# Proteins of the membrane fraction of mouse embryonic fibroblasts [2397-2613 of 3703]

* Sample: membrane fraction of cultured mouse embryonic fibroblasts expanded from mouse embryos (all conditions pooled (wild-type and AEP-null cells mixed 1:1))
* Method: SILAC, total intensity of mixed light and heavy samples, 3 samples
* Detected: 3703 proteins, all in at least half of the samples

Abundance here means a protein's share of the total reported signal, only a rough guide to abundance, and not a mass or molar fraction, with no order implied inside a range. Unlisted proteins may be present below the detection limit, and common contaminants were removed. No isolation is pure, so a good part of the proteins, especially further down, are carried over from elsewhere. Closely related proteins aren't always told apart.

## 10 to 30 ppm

| gene | name | annotated in |
| --- | --- | --- |
| Aak1 | AP2-associated protein kinase 1 | cell membrane and membrane |
| Brox | BRO1 domain-containing protein BROX | nucleus |
| Btaf1 | B-TFIID TATA-box binding protein associated factor 1 |  |
| Ccs | Copper chaperone for superoxide dismutase | cytoplasm |
| Chchd3 | MICOS complex subunit Mic19 | mitochondrion and cytoplasm |
| Chid1 | Chitinase domain-containing protein 1 | secreted and lysosome |
| Col3a1 | Collagen alpha-1(III) chain | secreted and extracellular space |
| Cyp1b1 | Cytochrome P450 1B1 | endoplasmic reticulum and microsome membrane |
| Dbi | Acyl-CoA-binding protein | endoplasmic reticulum and Golgi |
| Eif4e2 | Eukaryotic translation initiation factor 4E type 2 | cytoplasm and p-body |
| Exoc8 | Exocyst complex component 8 | cytoplasm and perinuclear region |
| Hmga1 | High mobility group protein HMG-I/HMG-Y | nucleus and chromosome |
| Hmga2 | High mobility group protein HMGI-C | nucleus |
| Impdh1 | Inosine-5'-monophosphate dehydrogenase 1 | cytoplasm and nucleus |
| Kiaa1671 | Uncharacterized protein KIAA1671 |  |
| Man1a2 | Mannosyl-oligosaccharide 1,2-alpha-mannosidase IB | Golgi |
| Mrpl14 | Large ribosomal subunit protein uL14m | mitochondrion |
| Mrpl22 | Large ribosomal subunit protein uL22m | mitochondrion |
| Mrpl43 | Large ribosomal subunit protein mL43 | mitochondrion |
| Msrb3 | Methionine-R-sulfoxide reductase B3, mitochondrial | endoplasmic reticulum |
| Mtatp8 | ATP synthase F(0) complex subunit 8 | mitochondrion |
| Mtnd4 | NADH-ubiquinone oxidoreductase chain 4 | mitochondrion |
| Mxra8 | Matrix remodeling-associated protein 8 | cell membrane and cell junction |
| Ormdl2 | ORM1-like protein 2 | endoplasmic reticulum |
| Pabpn1 | Polyadenylate-binding protein 2 | cytoplasm and nucleus |
| Paip1 | Polyadenylate-binding protein-interacting protein 1 | cytoplasm |
| Plp2 | Proteolipid protein 2 | membrane |
| Ranbp2 | E3 SUMO-protein ligase RanBP2 | nucleus and nuclear pore complex |
| Ripor1 | Rho family-interacting cell polarization regulator 1 | cytoplasm and Golgi |
| Rnf213 | E3 ubiquitin-protein ligase RNF213 | cytoplasm and cytosol |
| Rpa2 | Replication protein A 32 kDa subunit | nucleus and pml body |
| Sco1 | Protein SCO1 homolog, mitochondrial | mitochondrion |
| Sec61g | Protein transport protein Sec61 subunit gamma | endoplasmic reticulum |
| Sirt2 | NAD-dependent protein deacetylase sirtuin-2 | nucleus and cytoplasm |
| Slc1a5 | Neutral amino acid transporter B(0) | cell membrane and melanosome |
| Slc30a7 | Zinc transporter 7 | Golgi and cytoplasmic vesicle |
| Trmt1 | tRNA (guanine(26)-N(2))-dimethyltransferase | mitochondrion and nucleus |
| Trmt10c | tRNA methyltransferase 10 homolog C | mitochondrion |
| Ubr2 | E3 ubiquitin-protein ligase UBR2 | nucleus and chromosome |
| Uck2 | Uridine-cytidine kinase 2 |  |
| Uqcc4 | Ubiquinol-cytochrome c reductase complex assembly factor 4 | mitochondrion |
| Yes1 | Tyrosine-protein kinase Yes | cell membrane and cytoplasm |

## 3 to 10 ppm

| gene name | protein | annotated in |
| --- | --- | --- |
| Abcc4 | ATP-binding cassette sub-family C member 4 | basolateral cell membrane and apical cell membrane |
| Acer3 | Alkaline ceramidase 3 | endoplasmic reticulum and Golgi |
| Acot8 | Acyl-coenzyme A thioesterase 8 | peroxisome |
| Agpat1 | 1-acyl-sn-glycerol-3-phosphate acyltransferase alpha | endoplasmic reticulum |
| Agpat4 | 1-acyl-sn-glycerol-3-phosphate acyltransferase delta | endoplasmic reticulum |
| Aip | AH receptor-interacting protein | cytoplasm |
| Ankrd50 | Ankyrin repeat domain 50 |  |
| Arl2 | ADP-ribosylation factor-like protein 2 | mitochondrion and cytoplasm |
| Arpc1a | Actin-related protein 2/3 complex subunit 1A | cytoplasm and cytoskeleton |
| Arpin | Arpin | cell projection and lamellipodium |
| Asl | Argininosuccinate lyase |  |
| Aspscr1 | Tether containing UBX domain for GLUT4 | endomembrane system and endoplasmic reticulum |
| Atp2c1 | Calcium-transporting ATPase type 2C member 1 | Golgi |
| Atp6v1g1 | V-type proton ATPase subunit G 1 | apical cell membrane |
| Atp7a | Copper-transporting ATPase 1 | Golgi and cell membrane |
| Atpaf2 | ATP synthase mitochondrial F1 complex assembly factor 2 | mitochondrion |
| Banf1 | Barrier-to-autointegration factor | nucleus and chromosome |
| Bcl2l1 | Bcl-2-like protein 1 | mitochondrion and nucleus |
| Bet1 | BET1 homolog | endoplasmic reticulum and Golgi |
| Bop1 | Ribosome biogenesis protein BOP1 | nucleus and nucleolus |
| Brk1 | Protein BRICK1 | cytoplasm and cytoskeleton |
| Cbr2 | Carbonyl reductase [NADPH] 2 | mitochondrion |
| Cdk11b | Cyclin-dependent kinase 11B |  |
| Cds2 | Phosphatidate cytidylyltransferase 2 | endoplasmic reticulum |
| Cercam | Inactive glycosyltransferase 25 family member 3 | endoplasmic reticulum |
| Cert1 | Ceramide transfer protein | cytoplasm and Golgi |
| Chchd1 | Small ribosomal subunit protein mS37 | mitochondrion and nucleus |
| Chmp1a | Charged multivesicular body protein 1a | cytoplasm and endosome membrane |
| Clip2 | CAP-Gly domain-containing linker protein 2 | cytoplasm and cytoskeleton |
| Clpb | Mitochondrial disaggregase | mitochondrion |
| Cnpy3 | Protein canopy homolog 3 | endoplasmic reticulum |
| Col8a1 | Collagen alpha-1(VIII) chain | secreted and extracellular space |
| Commd10 | COMM domain-containing protein 10 | cytoplasm and nucleus |
| Commd2 | COMM domain-containing protein 2 | cytoplasm |
| Commd5 | COMM domain-containing protein 5 | nucleus and cytoplasm |
| Commd9 | COMM domain-containing protein 9 | nucleus and cytoplasmic vesicle |
| Ctsh | Pro-cathepsin H | lysosome |
| Dab2 | Disabled homolog 2 | cytoplasmic vesicle and clathrin-coated vesicle membrane |
| Dcaf8 | DDB1- and CUL4-associated factor 8 | nucleus and cytoplasm |
| Ddi2 | Protein DDI1 homolog 2 | cytoplasm and cytosol |
| Ddx42 | ATP-dependent RNA helicase DDX42 | cytoplasm and nucleus |
| Dhfr | Dihydrofolate reductase | mitochondrion and cytoplasm |
| Dip2a | Disco-interacting protein 2 homolog A | cell membrane and mitochondrion |
| Dnajc19 | Mitochondrial import inner membrane translocase subunit TIM14 | mitochondrion |
| Dnajc2 | DnaJ homolog subfamily C member 2 | nucleus and cytoplasm |
| Dnajc25 | DnaJ homolog subfamily C member 25 | membrane |
| Dusp3 | Dual specificity protein phosphatase 3 | nucleus and cytoplasm |
| Echdc2 | Enoyl-CoA hydratase domain-containing protein 2, mitochondrial | mitochondrion |
| Edem3 | ER degradation-enhancing alpha-mannosidase-like protein 3 | endoplasmic reticulum |
| Ehd4 | EH domain-containing protein 4 | early endosome membrane and recycling endosome membrane |
| Eif2b2 | Translation initiation factor eIF2B subunit beta | cytoplasm and cytosol |
| Faf1 | FAS-associated factor 1 | nucleus |
| Fbl | rRNA 2'-O-methyltransferase fibrillarin | nucleus and nucleolus |
| G6pc3 | Glucose-6-phosphatase 3 | endoplasmic reticulum |
| Gatd1 | Glutamine amidotransferase-like class 1 domain-containing protein 1 | secreted and early endosome |
| Gcsh | Glycine cleavage system H protein, mitochondrial | mitochondrion |
| Gdpd1 | Lysophospholipase D GDPD1 | cytoplasm and membrane |
| Gm2a | Ganglioside GM2 activator | lysosome |
| Gmpr2 | GMP reductase 2 |  |
| Gnpda2 | Glucosamine-6-phosphate deaminase 2 | cytoplasm |
| Gnpnat1 | Glucosamine 6-phosphate N-acetyltransferase | Golgi and endosome membrane |
| Golga1 | Golgin subfamily A member 1 | Golgi and cytoplasmic vesicle |
| Gpr107 | Protein GPR107 | cell membrane and Golgi |
| Hat1 | Histone acetyltransferase type B catalytic subunit | nucleus and mitochondrion |
| Hdac1 | Histone deacetylase 1 | nucleus |
| Hdhd3 | Haloacid dehalogenase-like hydrolase domain-containing protein 3 |  |
| Heatr5b | HEAT repeat-containing protein 5B | cytoplasm and perinuclear region |
| Hnrnph2 | Heterogeneous nuclear ribonucleoprotein H2 | nucleus and nucleoplasm |
| Hnrnpm | Heterogeneous nuclear ribonucleoprotein M | nucleus |
| Iah1 | Isoamyl acetate-hydrolyzing esterase 1 homolog |  |
| Ifitm2 | Interferon-induced transmembrane protein 2 | cell membrane and lysosome |
| Inpp1 | Inositol polyphosphate 1-phosphatase |  |
| Kct2 | Keratinocyte-associated transmembrane protein 2 | membrane |
| Lamtor2 | Ragulator complex protein LAMTOR2 | late endosome membrane and lysosome |
| Larp7 | La-related protein 7 | nucleus and nucleoplasm |
| Lgmn | Legumain | lysosome |
| Lmna | Prelamin-A/C | nucleus and nucleoplasm |
| Lpcat1 | Lysophosphatidylcholine acyltransferase 1 | endoplasmic reticulum and Golgi |
| Lrrc57 | Leucine-rich repeat-containing protein 57 | membrane |
| Luc7l3 | Luc7-like protein 3 | nucleus |
| Lyrm4 | LYR motif-containing protein 4 | mitochondrion and nucleus |
| Maip1 | m-AAA protease-interacting protein 1, mitochondrial | mitochondrion |
| Map2k3 | Dual specificity mitogen-activated protein kinase kinase 3 |  |
| Mgat1 | Alpha-1,3-mannosyl-glycoprotein 2-beta-N-acetylglucosaminyltransferase | Golgi and cytoplasm |
| Mgll | Monoglyceride lipase | cytoplasm and cytosol |
| Mrpl16 | Large ribosomal subunit protein uL16m | mitochondrion |
| Mrpl18 | Large ribosomal subunit protein uL18m | mitochondrion |
| Mrpl27 | Large ribosomal subunit protein bL27m | mitochondrion |
| Mrps10 | Small ribosomal subunit protein uS10m | mitochondrion |
| Mrps21 | Small ribosomal subunit protein bS21m | mitochondrion |
| Mrps24 | Small ribosomal subunit protein uS3m | mitochondrion |
| Mrps25 | Small ribosomal subunit protein mS25 | mitochondrion |
| Mrps28 | Small ribosomal subunit protein bS1m | mitochondrion |
| Msh6 | DNA mismatch repair protein Msh6 | nucleus and chromosome |
| Msra | Mitochondrial peptide methionine sulfoxide reductase | mitochondrion and cytoplasm |
| Mtnd1 | NADH-ubiquinone oxidoreductase chain 1 | mitochondrion |
| Naa10 | N-alpha-acetyltransferase 10 | cytoplasm and nucleus |
| Naga | Alpha-N-acetylgalactosaminidase | lysosome |
| Ncapg | Non-SMC condensin I complex, subunit G |  |
| Ndufaf1 | Complex I intermediate-associated protein 30, mitochondrial | mitochondrion |
| Ndufaf5 | Arginine-hydroxylase NDUFAF5, mitochondrial | mitochondrion |
| Ndufs6 | NADH dehydrogenase [ubiquinone] iron-sulfur protein 6, mitochondrial | mitochondrion |
| Necap1 | Adaptin ear-binding coat-associated protein 1 | cytoplasmic vesicle and clathrin-coated vesicle membrane |
| Nit1 | Deaminated glutathione amidase | mitochondrion and cytoplasm |
| Nudcd2 | NudC domain-containing protein 2 | chromosome and centromere |
| Ormdl3 | ORM1-like protein 3 | endoplasmic reticulum |
| Oxr1 | Oxidation resistance protein 1 | mitochondrion and nucleus |
| Parvb | Beta-parvin | cell junction and focal adhesion |
| Pawr | PRKC apoptosis WT1 regulator protein | cytoplasm and nucleus |
| Pcnp | PEST proteolytic signal-containing nuclear protein | nucleus |
| Pdcd5 | Programmed cell death protein 5 |  |
| Pea15 | Astrocytic phosphoprotein PEA-15 | cytoplasm |
| Pecr | Peroxisomal trans-2-enoyl-CoA reductase | peroxisome |
| Pfdn2 | Prefoldin subunit 2 | nucleus and cytoplasm |
| Pi4ka | Phosphatidylinositol 4-kinase alpha | cytoplasm and cell membrane |
| Pik3r4 | Phosphoinositide 3-kinase regulatory subunit 4 | late endosome and cytoplasmic vesicle |
| Pip4k2a/Pip4k2b | Phosphatidylinositol 5-phosphate 4-kinase type-2 alpha | cell membrane and nucleus |
| Pip4p1 | Type 1 phosphatidylinositol 4,5-bisphosphate 4-phosphatase | late endosome membrane and lysosome |
| Plaur | Urokinase plasminogen activator surface receptor | cell membrane and secreted |
| Polr2b | DNA-directed RNA polymerase II subunit RPB2 | nucleus |
| Ppp1r9b | Neurabin-2 | cytoplasm and cytoskeleton |
| Psme3ip1 | PSME3-interacting protein | nucleus |
| Pum1 | Pumilio homolog 1 | cytoplasm and p-body |
| Qrich1 | Transcriptional regulator QRICH1 | nucleus and cytoplasm |
| Rab2b | Ras-related protein Rab-2B | cell membrane and endoplasmic reticulum |
| Rasa4 | Ras GTPase-activating protein 4 | cytoplasm and cytosol |
| Rbms1/Rbms3 | RNA-binding motif, single-stranded-interacting protein 1 | nucleus |
| Rdh14 | Retinol dehydrogenase 14 |  |
| Rhod | Rho-related GTP-binding protein RhoD | cell membrane and early endosome |
| Rint1 | RAD50-interacting protein 1 | cytoplasm and endoplasmic reticulum |
| Rwdd4 | RWD domain-containing protein 4 |  |
| Sars2 | Serine--tRNA ligase, mitochondrial | mitochondrion |
| Scyl2 | SCY1-like protein 2 | cytoplasmic vesicle and clathrin-coated vesicle |
| Sdc3 | Syndecan-3 | cell membrane |
| Sdhd | Succinate dehydrogenase [ubiquinone] cytochrome b small subunit, mitochondrial | mitochondrion |
| Serpinb9b | R86 |  |
| Sf3a3 | Splicing factor 3A subunit 3 | nucleus |
| Sfpq | Splicing factor, proline- and glutamine-rich | nucleus and cytoplasm |
| Slc16a3 | Monocarboxylate transporter 4 | cell membrane and basolateral cell membrane |
| Slc27a4 | Long-chain fatty acid transport protein 4 | endoplasmic reticulum |
| Slc35a2 | UDP-galactose translocator | Golgi |
| Slc35f6 | Solute carrier family 35 member F6 | mitochondrion and lysosome |
| Snap29 | Synaptosomal-associated protein 29 | cytoplasm and Golgi |
| Snap47 | Synaptosomal-associated protein 47 | endomembrane system and cytoplasm |
| Snrpb2 | U2 small nuclear ribonucleoprotein B'' | nucleus |
| Spg21 | Maspardin | cytoplasm |
| Spg7 | Mitochondrial inner membrane m-AAA protease component paraplegin | mitochondrion |
| Spryd7 | SPRY domain-containing protein 7 |  |
| Ssu72 | RNA polymerase II subunit A C-terminal domain phosphatase SSU72 | nucleus and cytoplasm |
| Stim1 | Stromal interaction molecule 1 | cell membrane and endoplasmic reticulum |
| Stk25 | Serine/threonine-protein kinase 25 | cytoplasm and Golgi |
| Swi5 | DNA repair protein SWI5 homolog | nucleus |
| Taf15 | TAF15 RNA polymerase II, TATA box binding protein (TBP)-associated factor |  |
| Tbc1d1 | TBC1 domain family member 1 | nucleus |
| Timm13 | Mitochondrial import inner membrane translocase subunit Tim13 | mitochondrion |
| Tmem115 | Transmembrane protein 115 | Golgi |
| Tmem160 | Transmembrane protein 160 | mitochondrion |
| Tmem19 | Transmembrane protein 19 | membrane |
| Tmem41b | Transmembrane protein 41B | endoplasmic reticulum and endomembrane system |
| Tmx2 | Thioredoxin-related transmembrane protein 2 | endoplasmic reticulum and mitochondrion |
| Tprkb | EKC/KEOPS complex subunit Tprkb | cytoplasm and cytosol |
| Tra2a | Transformer-2 protein homolog alpha | nucleus |
| Tspan3 | Tetraspanin-3 | membrane |
| Ubfd1 | Ubiquitin domain-containing protein UBFD1 |  |
| Ufc1 | Ubiquitin-fold modifier-conjugating enzyme 1 |  |
| Uqcr10 | Cytochrome b-c1 complex subunit 9 | mitochondrion |
| Usp10 | Ubiquitin carboxyl-terminal hydrolase 10 | cytoplasm and nucleus |
| Usp15 | Ubiquitin carboxyl-terminal hydrolase 15 | cytoplasm and nucleus |
| Vasn | Vasorin | membrane |
| Washc1 | WASH complex subunit 1 | early endosome membrane and recycling endosome membrane |
| Wdr48 | WD repeat-containing protein 48 | nucleus and cytoplasm |
| Xpot | Exportin-T | nucleus and cytoplasm |
| Xrcc6 | X-ray repair cross-complementing protein 6 | nucleus and chromosome |
| Xrn2 | 5'-3' exoribonuclease 2 | nucleus and nucleolus |
| Zdhhc20 | Palmitoyltransferase ZDHHC20 | Golgi and cell membrane |